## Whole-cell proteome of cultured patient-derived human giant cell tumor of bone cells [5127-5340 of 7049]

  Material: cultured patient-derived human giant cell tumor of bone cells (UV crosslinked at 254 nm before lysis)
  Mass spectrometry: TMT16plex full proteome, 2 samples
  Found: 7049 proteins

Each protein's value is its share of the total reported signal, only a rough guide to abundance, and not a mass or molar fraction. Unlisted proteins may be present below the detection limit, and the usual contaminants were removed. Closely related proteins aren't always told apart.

| Rank | Gene | Abundance (ppm) |
| --- | --- | --- |
| 5127 | UBE2J2 | 23 |
| 5128 | CBLL1 | 23 |
| 5129 | C17orf80 | 23 |
| 5130 | ALG6 | 23 |
| 5131 | ATP6V0A2 | 23 |
| 5132 | UBIAD1 | 23 |
| 5133 | PFDN5 | 23 |
| 5134 | PHLPP1 | 23 |
| 5135 | TIMM13 | 23 |
| 5136 | UBE2J1 | 23 |
| 5137 | FIS1 | 22 |
| 5138 | LTBP1 | 22 |
| 5139 | CCDC80 | 22 |
| 5140 | LPCAT3 | 22 |
| 5141 | PISD | 22 |
| 5142 | RSBN1 | 22 |
| 5143 | GTPBP8 | 22 |
| 5144 | NLRP10 | 22 |
| 5145 | ACOX3 | 22 |
| 5146 | MIS18BP1 | 22 |
| 5147 | NCS1 | 22 |
| 5148 | TMEM245 | 22 |
| 5149 | RAD1 | 22 |
| 5150 | AHCYL2 | 22 |
| 5151 | NPR2 | 22 |
| 5152 | ERG28 | 22 |
| 5153 | BMP1 | 22 |
| 5154 | ZC3H8 | 22 |
| 5155 | TPD52L1 | 22 |
| 5156 | PDZD8 | 22 |
| 5157 | PCDHGC3 | 22 |
| 5158 | NDUFB7 | 22 |
| 5159 | HMGCL | 22 |
| 5160 | PRKRIP1 | 22 |
| 5161 | AKR1C2 | 22 |
| 5162 | TSR3 | 22 |
| 5163 | FAM234A | 22 |
| 5164 | B4DLN1 | 22 |
| 5165 | PRR12 | 22 |
| 5166 | TMEM115 | 22 |
| 5167 | TRAFD1 | 22 |
| 5168 | RHOBTB3 | 22 |
| 5169 | CBX6 | 22 |
| 5170 | PLCB1 | 22 |
| 5171 | TRIM4 | 22 |
| 5172 | COL4A1 | 22 |
| 5173 | ARK2N | 22 |
| 5174 | TOX4 | 22 |
| 5175 | TXNDC11 | 22 |
| 5176 | hCG_2043426 | 22 |
| 5177 | MINK1 | 22 |
| 5178 | SCARA3 | 22 |
| 5179 | ACAD8 | 22 |
| 5180 | TBX15 | 22 |
| 5181 | DOP1B | 22 |
| 5182 | PFKFB3 | 22 |
| 5183 | ARSB | 22 |
| 5184 | FAM213B | 22 |
| 5185 | URI1 | 22 |
| 5186 | RSPRY1 | 22 |
| 5187 | C1orf131 | 22 |
| 5188 | PLEKHF1 | 22 |
| 5189 | RCC1L | 22 |
| 5190 | MYO7A | 22 |
| 5191 | MCL1 | 22 |
| 5192 | MINDY3 | 22 |
| 5193 | PLEKHB2 | 22 |
| 5194 | ABLIM3 | 22 |
| 5195 | NADK | 22 |
| 5196 | SUOX | 22 |
| 5197 | BORCS6 | 22 |
| 5198 | INTS8 | 22 |
| 5199 | ATP5MK | 22 |
| 5200 | RPP38 | 22 |
| 5201 | PIP4P1 | 22 |
| 5202 | APC | 21 |
| 5203 | FUCA1 | 21 |
| 5204 | RGS3 | 21 |
| 5205 | SEMA4B | 21 |
| 5206 | BCL7A | 21 |
| 5207 | SAV1 | 21 |
| 5208 | UNK | 21 |
| 5209 | NAV3 | 21 |
| 5210 | TEX30 | 21 |
| 5211 | MED24 | 21 |
| 5212 | SELO | 21 |
| 5213 | BCS1L | 21 |
| 5214 | FANCG | 21 |
| 5215 | BLOC1S5 | 21 |
| 5216 | TRIM38 | 21 |
| 5217 | MRPL42 | 21 |
| 5218 | EAPP | 21 |
| 5219 | NEGR1 | 21 |
| 5220 | SEMA4C | 21 |
| 5221 | ALS2 | 21 |
| 5222 | PEX1 | 21 |
| 5223 | SMAP2 | 21 |
| 5224 | RTL8C | 21 |
| 5225 | DSE | 21 |
| 5226 | LIX1L | 21 |
| 5227 | COBLL1 | 21 |
| 5228 | NAT1 | 21 |
| 5229 | DNAJB9 | 21 |
| 5230 | AGO1 | 21 |
| 5231 | GPATCH8 | 21 |
| 5232 | GGA3 | 21 |
| 5233 | TIGD2 | 21 |
| 5234 | NBEAL1 | 21 |
| 5235 | DNAJC17 | 21 |
| 5236 | TAF9B | 21 |
| 5237 | DNAJC15 | 21 |
| 5238 | NSMCE2 | 21 |
| 5239 | UNC13B | 21 |
| 5240 | CHKB | 21 |
| 5241 | RAB5IF | 21 |
| 5242 | TAF8 | 21 |
| 5243 | CALM2 | 21 |
| 5244 | CCNYL1 | 21 |
| 5245 | TRMU | 21 |
| 5246 | VEZF1 | 21 |
| 5247 | SHROOM2 | 21 |
| 5248 | ATN1 | 21 |
| 5249 | CRTC3 | 21 |
| 5250 | ARNT | 21 |
| 5251 | ARHGAP24 | 21 |
| 5252 | HSD17B8 | 21 |
| 5253 | CNOT6L | 21 |
| 5254 | DTL | 21 |
| 5255 | UCK1 | 21 |
| 5256 | FAM76B | 21 |
| 5257 | CKAP2L | 21 |
| 5258 | SLC12A9 | 21 |
| 5259 | RSBN1L | 21 |
| 5260 | NR2F2 | 21 |
| 5261 | CDK5RAP1 | 21 |
| 5262 | C6orf203 | 20 |
| 5263 | ALPL | 20 |
| 5264 | USP40 | 20 |
| 5265 | SMG5 | 20 |
| 5266 | MRPL53 | 20 |
| 5267 | FBXO6 | 20 |
| 5268 | CNPY4 | 20 |
| 5269 | SLC30A5 | 20 |
| 5270 | CEP350 | 20 |
| 5271 | EPB41L5 | 20 |
| 5272 | C12orf43 | 20 |
| 5273 | SLC38A9 | 20 |
| 5274 | SESTD1 | 20 |
| 5275 | PPP1R2 | 20 |
| 5276 | TSSC4 | 20 |
| 5277 | CCDC12 | 20 |
| 5278 | CCNDBP1 | 20 |
| 5279 | ITGB3 | 20 |
| 5280 | FAM120C | 20 |
| 5281 | NOL12 | 20 |
| 5282 | TMEM97 | 20 |
| 5283 | RCN3 | 20 |
| 5284 | MGMT | 20 |
| 5285 | MBNL1 | 20 |
| 5286 | KLHL5 | 20 |
| 5287 | PAXX | 20 |
| 5288 | CCDC91 | 20 |
| 5289 | PPIG | 20 |
| 5290 | PAM | 20 |
| 5291 | DVL1 | 20 |
| 5292 | LONP2 | 20 |
| 5293 | PHYH | 20 |
| 5294 | AEBP1 | 20 |
| 5295 | RHOC | 20 |
| 5296 | BPHL | 20 |
| 5297 | RAPGEF1 | 20 |
| 5298 | RPL36AL | 20 |
| 5299 | FBXO5 | 20 |
| 5300 | URGCP | 20 |
| 5301 | PI4K2B | 20 |
| 5302 | OSBPL6 | 20 |
| 5303 | NPM3 | 20 |
| 5304 | TTC39C | 20 |
| 5305 | POP4 | 20 |
| 5306 | ENDOG | 20 |
| 5307 | POT1 | 20 |
| 5308 | MFSD1 | 20 |
| 5309 | PAXIP1 | 20 |
| 5310 | ELAVL2 | 20 |
| 5311 | WRN | 20 |
| 5312 | GCNT1 | 20 |
| 5313 | ERCC5 | 20 |
| 5314 | MTF2 | 20 |
| 5315 | TMCO3 | 20 |
| 5316 | CD82 | 20 |
| 5317 | ZFAND2B | 20 |
| 5318 | CPNE7 | 20 |
| 5319 | DCAF16 | 20 |
| 5320 | MAZ | 20 |
| 5321 | PSMB10 | 20 |
| 5322 | BACH1 | 20 |
| 5323 | CACUL1 | 20 |
| 5324 | TCF7L2 | 20 |
| 5325 | ETNK1 | 20 |
| 5326 | WDR81 | 20 |
| 5327 | IFT172 | 20 |
| 5328 | PTS | 20 |
| 5329 | CPSF4 | 20 |
| 5330 | FAM136A | 20 |
| 5331 | SLC27A1 | 20 |
| 5332 | SERPINB7 | 20 |
| 5333 | TP53 | 20 |
| 5334 | CNNM4 | 20 |
| 5335 | RAD51 | 19 |
| 5336 | TSPAN6 | 19 |
| 5337 | PPP1R37 | 19 |
| 5338 | RCOR3 | 19 |
| 5339 | HMGCR | 19 |
| 5340 | POLR2G | 19 |